**RAB5B, Uncharacterized protein in Cavia porcellus**

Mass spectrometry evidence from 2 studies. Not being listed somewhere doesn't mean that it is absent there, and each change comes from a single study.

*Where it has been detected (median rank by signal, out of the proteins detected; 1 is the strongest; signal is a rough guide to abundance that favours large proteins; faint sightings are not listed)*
- cochlea [rank 260 of 1300 (1 study)]
- retina [rank 1900 of 6600 (1 study)]
- choroid [rank 2000 of 6700 (1 study)]
- sclera [rank 1900 of 6100 (1 study)]